Mus musculus Rap1gds1 (Rap1 GTPase-GDP dissociation stimulator 1) [E9Q912] (entries 1 to 168 of 337)

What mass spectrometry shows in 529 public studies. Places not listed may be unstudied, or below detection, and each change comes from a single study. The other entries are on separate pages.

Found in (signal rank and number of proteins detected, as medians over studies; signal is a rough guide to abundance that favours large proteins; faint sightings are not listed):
- thalamus  rank 240 of 8800 (1 study)
- midbrain  rank 220 of 5100 (1 study)
- medial prefrontal cortex  rank 160 of 2400 (1 study)
- mixed forebrain culture  rank 200 of 3300 (1 study)
- prefrontal cortex  rank 260 of 5600 (4 studies, 190 to 1800)
- sciatic nerve  rank 310 of 6700 (4 studies, 190 to 1300)
- cerebral cortex  rank 280 of 4500 (13 studies, middle half 210 to 330)
- brain  rank 290 of 4700 (40 studies, middle half 210 to 410)
- striatum  rank 290 of 4700 (9 studies, middle half 220 to 330)
- olfactory bulb  rank 370 of 4800 (2 studies, 260 to 480)
- primary neurons  rank 520 of 9200 (1 study)
- dorsal root ganglion  rank 490 of 7900 (3 studies, 160 to 610)
- hippocampus  rank 360 of 4100 (33 studies, middle half 300 to 540)
- forebrain  rank 420 of 4700 (2 studies, 390 to 440)
- spinal cord  rank 380 of 3300 (6 studies, 210 to 910)
- ML-1 cells  rank 600 of 7000 (1 study)
- motor cortex  rank 330 of 2100 (1 study)
- cortical cultures  rank 470 of 4200 (1 study)
- cortex  rank 480 of 4200 (3 studies, 190 to 510)
- cortico-hippocampal neurons  rank 470 of 4000 (1 study)
- B16-F10 cells  rank 650 of 7400 (1 study)
- mini-oocytes  rank 600 of 6000 (1 study)
- cortical cultures (Mus musculus with Human alphaherpesvirus 1)  rank 510 of 4100 (1 study)
- NSC-34 cells  rank 650 of 6300 (1 study)
- hypothalamus  rank 590 of 5000 (8 studies, middle half 370 to 800)
- microglia  rank 730 of 6700 (6 studies, 300 to 1800)
- frontal cortex  rank 670 of 5400 (2 studies, 300 to 1000)
- Th2 cells  rank 770 of 7200 (2 studies, 750 to 790)
- cortical astrocytes  rank 570 of 3900 (2 studies, 490 to 650)
- cultured microglia  rank 780 of 7000 (1 study)
- hippocampal neurons  rank 810 of 7300 (2 studies, 600 to 1000)
- hippocampal slice culture  rank 400 of 1800 (1 study)
- embryonic cerebral cortex  rank 760 of 6200 (2 studies, 690 to 820)
- brainstem  rank 680 of 5000 (2 studies, 420 to 940)
- preosteoclasts  rank 730 of 5600 (1 study)
- retina  rank 540 of 3100 (11 studies, middle half 500 to 740)
- full-grown oocytes  rank 670 of 4200 (1 study)
- cortical neurons  rank 780 of 5400 (6 studies, 530 to 1400)
- cerebellum  rank 620 of 3200 (10 studies, middle half 460 to 760)
- spinal cord macrophages  rank 1000 of 8400 (1 study)
- dentate gyrus  rank 710 of 3800 (2 studies, 660 to 760)
- muscle  rank 690 of 3500 (2 studies, 320 to 1000)
- iKras PDAC cells  rank 850 of 5100 (1 study)
- peripheral nerve  rank 650 of 2900 (1 study)
- B cells  rank 950 of 6000 (3 studies, 560 to 1700)
- splenic red pulp macrophages  rank 990 of 6400 (1 study)
- cultured hippocampal neurons  rank 840 of 4400 (1 study)
- lung fibroblasts  rank 1100 of 7100 (1 study)
- peritoneal macrophages  rank 1100 of 6800 (1 study)
- B16 cells  rank 1000 of 5600 (1 study)
- lymph node T cells  rank 1200 of 7000 (1 study)
- activated B cells  rank 1200 of 7800 (2 studies, 980 to 1500)
- peritoneal exudate cells  rank 980 of 4700 (1 study)
- nucleus pulposus  rank 920 of 4300 (1 study)
- liver endothelial cells  rank 920 of 4100 (1 study)
- spinal cord neural stem cells  rank 1100 of 5400 (1 study)
- C2C12 cells  rank 1200 of 6100 (2 studies, 1100 to 1200)
- blood progenitor cells  rank 1400 of 8300 (1 study)
- bone marrow-derived macrophages  rank 1200 of 6200 (8 studies, middle half 1100 to 1400)
- NIH-3T3 cells  rank 1100 of 4600 (6 studies, 540 to 1800)
- liver sinusoidal endothelial cells  rank 1300 of 6500 (1 study)
- bEnd.3 cells  rank 1200 of 5300 (2 studies, 960 to 1400)
- circle of Willis  rank 1000 of 4000 (1 study)
- oocytes and preimplantation embryos  rank 820 of 2600 (1 study)
- Th17 cells  rank 1300 of 6000 (1 study)
- γδT17 cells  rank 1300 of 6100 (1 study)
- peritoneal mast cells  rank 1100 of 4700 (1 study)
- Ba/F3 cells  rank 1100 of 4900 (3 studies, 1100 to 1400)
- LLC cells  rank 1200 of 5500 (1 study)
- embryonic fibroblasts  rank 1300 of 6400 (20 studies, middle half 1200 to 1700)
- somites  rank 1400 of 7500 (1 study)
- LM3 cells  rank 1300 of 5800 (1 study)
- pericytes  rank 1200 of 5000 (1 study)
- N9 microglia  rank 1300 of 6300 (1 study)
- MPC3 cells  rank 850 of 2500 (1 study)
- spleen T cells  rank 980 of 3300 (1 study)
- AML cells  rank 1300 of 5600 (1 study)
- spleen B cells  rank 1300 of 5900 (2 studies, 1200 to 1500)
- head  rank 1300 of 5800 (1 study)
- calvarial osteoblasts  rank 1200 of 4800 (1 study)
- anterior presomitic mesoderm  rank 1500 of 7500 (1 study)
- cerebral microvessels  rank 820 of 2300 (1 study)
- naive CD4+ T cells  rank 960 of 3100 (1 study)
- brain endothelial cells  rank 1100 of 4300 (5 studies, 460 to 1900)
- cytotoxic T cells  rank 1400 of 6600 (5 studies, 1300 to 1500)
- CD4+ T cells  rank 1500 of 7100 (7 studies, 800 to 2200)
- fibroblasts  rank 1400 of 6400 (2 studies)
- CD8+ T cells  rank 1400 of 6600 (13 studies, middle half 1200 to 2000)
- thymus  rank 1600 of 8000 (1 study)
- oocytes  rank 1100 of 3600 (5 studies, 810 to 2800)
- T-cell blasts  rank 1100 of 4100 (1 study)
- C2C12 myotubes  rank 1100 of 3700 (2 studies, 380 to 1800)
- immortalized bone marrow-derived macrophages  rank 1200 of 4800 (2 studies, 750 to 1700)
- large intestine  rank 1500 of 7300 (1 study)
- rectus femoris muscle  rank 950 of 2700 (1 study)
- spinal cord stem cell cultures  rank 1300 of 4900 (1 study)
- T cells  rank 1400 of 6100 (3 studies, 1000 to 1800)
- lung neutrophils  rank 1200 of 4000 (2 studies, 930 to 1400)
- bone marrow  rank 1500 of 6200 (3 studies, 1400 to 1500)
- neocortex  rank 1400 of 5100 (1 study)
- lung tumor  rank 1400 of 5500 (1 study)
- NCU10K cells  rank 1100 of 3600 (1 study)
- posterior presomitic mesoderm  rank 1700 of 7400 (1 study)
- lung adenocarcinoma cells  rank 1400 of 5500 (1 study)
- bone marrow neutrophils  rank 1200 of 4000 (3 studies, 1000 to 2300)
- glomeruli  rank 1900 of 9700 (1 study)
- gonadal adipose tissue  rank 1600 of 6400 (1 study)
- 8-cell embryo  rank 750 of 1400 (3 studies, 560 to 2100)
- spleen  rank 1700 of 7500 (7 studies, 1000 to 2300)
- MH22a cells  rank 1600 of 6300 (1 study)
- embryo  rank 1500 of 5400 (2 studies)
- activated T cells  rank 960 of 2300 (1 study)
- tendon  rank 970 of 2300 (1 study)
- Hoxb8-derived macrophages  rank 1500 of 5100 (2 studies, 1400 to 1500)
- Purkinje cells  rank 1000 of 2600 (1 study)
- activated splenocytes  rank 1500 of 5000 (1 study)
- synovial fluid cells  rank 1200 of 3100 (1 study)
- RAW264.7 cells (Mus musculus with Streptococcus suis)  rank 1100 of 2800 (1 study)
- pre-B cells  rank 1200 of 3100 (1 study)
- lens fiber cells  rank 1000 of 2300 (1 study)
- TtT/GF cells  rank 960 of 2000 (1 study)
- 4-cell embryo  rank 800 of 1400 (3 studies, 570 to 2000)
- astrocytes  rank 1800 of 6800 (2 studies, 1700 to 1900)
- germinal vesicle oocytes  rank 1400 of 3800 (2 studies, 970 to 1800)
- metaphase II oocytes  rank 900 of 1600 (1 study)
- ovary  rank 1800 of 6900 (2 studies, 1600 to 2100)
- marginal zone B cells  rank 1600 of 4900 (1 study)
- splenic marginal zone B cells  rank 1600 of 4900 (1 study)
- late 2-cell embryo  rank 1600 of 5200 (2 studies, 1200 to 2100)
- 2-cell embryo  rank 860 of 1500 (1 study)
- naive CD8+ T cells  rank 1600 of 4700 (2 studies, 1500 to 1700)
- MII oocytes  rank 1700 of 5200 (2 studies, 1100 to 2200)
- BV-2 cells  rank 1500 of 4300 (4 studies, 1000 to 2200)
- subcutaneous white adipose tissue  rank 2000 of 7100 (2 studies, 1500 to 2400)
- thoracic aorta  rank 2100 of 7900 (1 study)
- heart left ventricle  rank 1500 of 3900 (4 studies, 1100 to 2700)
- podocytes  rank 1700 of 5500 (2 studies, 1700 to 1800)
- bone marrow inflammatory monocytes  rank 1900 of 6700 (1 study)
- quadriceps muscle  rank 1500 of 4200 (2 studies, 1100 to 2000)
- 3T3-L1 adipocytes  rank 1300 of 3000 (1 study)
- small cell lung cancer cells  rank 1800 of 5700 (1 study)
- 1-cell embryo  rank 940 of 1500 (1 study)
- GT1-7 cells  rank 1500 of 3700 (1 study)
- subcutaneous adipose tissue  rank 1900 of 6200 (2 studies, 1800 to 2000)
- ileum  rank 1900 of 6100 (1 study)
- kidney glomerulus  rank 2300 of 8800 (1 study)
- distal colon  rank 1900 of 6000 (1 study)
- lung  rank 1900 of 6000 (14 studies, middle half 1800 to 2100)
- soleus muscle  rank 1700 of 4600 (4 studies, 890 to 2200)
- CT26 cells  rank 1100 of 2100 (1 study)
- Neuro-2a cells  rank 1800 of 5500 (2 studies, 1500 to 2100)
- C2C12 myoblasts  rank 1000 of 1700 (1 study)
- late 1-cell embryo  rank 1800 of 5200 (2 studies, 1300 to 2300)
- tail tendon  rank 1200 of 2300 (1 study)
- morula  rank 1200 of 2400 (4 studies, 890 to 2500)
- paw skin  rank 2100 of 6900 (2 studies, 1800 to 2400)
- stomach  rank 2200 of 7700 (3 studies, 1400 to 3100)
- skin fibroblasts  rank 1900 of 5400 (1 study)
- right atrium  rank 1900 of 5500 (1 study)
- skeletal muscle  rank 1600 of 3700 (10 studies, middle half 1500 to 1900)
- lung tumor-derived cells  rank 1200 of 2000 (1 study)
- proximal colon  rank 2000 of 5900 (1 study)
- adipose tissue  rank 2100 of 6500 (1 study)
- colon  rank 1600 of 3900 (9 studies, middle half 1300 to 1900)
- gonadal white adipocytes  rank 2300 of 7600 (1 study)
- aortic arch  rank 1100 of 1700 (1 study)
- skin  rank 2000 of 5500 (2 studies, 1500 to 2400)
- Pfa1 embryonic fibroblasts  rank 1200 of 1900 (1 study)